Title: Chymase (Cma1), Rattus norvegicus

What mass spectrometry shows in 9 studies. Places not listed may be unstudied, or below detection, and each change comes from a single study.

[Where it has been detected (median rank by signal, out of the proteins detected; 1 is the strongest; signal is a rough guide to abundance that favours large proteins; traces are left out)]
• skeletal muscle	rank 490 of 3400 (1 study)
• submandibular gland	rank 720 of 4700 (1 study)
• biotube graft	rank 460 of 1600 (1 study)
• lung	rank 1600 of 5100 (1 study)
• heart	rank 2500 of 6400 (3 studies, 2500 to 4300)
• heart left ventricle	rank 2200 of 3900 (1 study)

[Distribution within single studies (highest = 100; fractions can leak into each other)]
• skeletal muscle 100, lung 20, testis 4
• microvascular fragment spheroids 100, angiotumoroids 40

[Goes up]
• angiotumoroid (tumor cells plus microvascular fragments) vs tumor cell spheroid [angiotumoroids of primary rat breast tumor cells co-cultured with adipose-derived microvascular fragments in low-attachment culture vs spheroids of primary rat breast tumor cells grown in low-attachment culture]: quantified only in Angiotumoroid (n=4)

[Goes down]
• angiotumoroid (tumor cells plus microvascular fragments) vs microvascular fragment spheroid [angiotumoroids of primary rat breast tumor cells co-cultured with adipose-derived microvascular fragments in low-attachment culture vs spheroids of rat adipose-derived microvascular fragments grown in low-attachment culture]: 2.4x (n=4)

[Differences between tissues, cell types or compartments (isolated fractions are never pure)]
• defect callus with scaffold vs contralateral bone, non-diabetic rats, 21 days [femoral bone tissue of rats]: 2x lower (n=4)
• lung vs kidney [Rattus norvegicus]: quantified only in lung (n=4)
• leg muscle vs kidney [Rattus norvegicus]: quantified only in leg muscle (n=4)